# Dihydrolipoyllysine-residue succinyltransferase component of 2-oxoglutarate dehydrogenase complex (sucB) in Pseudomonas aeruginosa

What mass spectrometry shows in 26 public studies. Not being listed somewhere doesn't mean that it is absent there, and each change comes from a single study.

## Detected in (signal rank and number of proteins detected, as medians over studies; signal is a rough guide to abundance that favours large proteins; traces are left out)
- intracellular in epithelial cells (Pseudomonas aeruginosa with Homo sapiens) — rank 79 of 4200 (1 study)
- cultured cells — rank 77 of 2300 (17 studies, middle half 43 to 89)
- cultured cells (Pseudomonas aeruginosa with Pseudomonas phage phiKZ) — rank 100 of 3000 (2 studies, 86 to 120)
- cultured cells (Pseudomonas aeruginosa with Pseudomonas phage WCHPA-P1) — rank 170 of 3400 (1 study)
- pellicle biofilm — rank 300 of 1800 (1 study)

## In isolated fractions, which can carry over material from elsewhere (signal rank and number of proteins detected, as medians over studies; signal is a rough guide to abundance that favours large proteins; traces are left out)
- cultured cells, extracellular vesicles — rank 23 of 1500 (2 studies, 19 to 27)
- cultured cells, soluble fraction — rank 81 of 2200 (1 study)
- cultured cells, membranes — rank 120 of 3600 (1 study)
- cultured cells, polyphosphate granule-enriched pellet — rank 60 of 720 (1 study)
- cultured cells, cell surface — rank 70 of 930 (1 study)
- cultured cells, culture medium — rank 96 of 520 (2 studies, 24 to 170)

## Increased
- oxaborole-resistant mutant 5 vs wild type [Pseudomonas aeruginosa cultured in LB medium to early stationary phase]: 1.6× (n=4)
- oxaborole-resistant mutant 7 vs wild type [Pseudomonas aeruginosa cultured in LB medium to early stationary phase]: 1.6× (n=4)
- oxaborole-resistant mutant 10 vs wild type [Pseudomonas aeruginosa cultured in LB medium to early stationary phase]: 1.6× (n=4)
- oxaborole-resistant mutant 11 vs wild type [Pseudomonas aeruginosa cultured in LB medium to early stationary phase]: 2× (n=4)
- nutrient-replete growth vs 48 h nitrogen starvation [Pseudomonas aeruginosa UCBPP-PA14 cells in MOPS minimal medium]: 1.7× (n=4)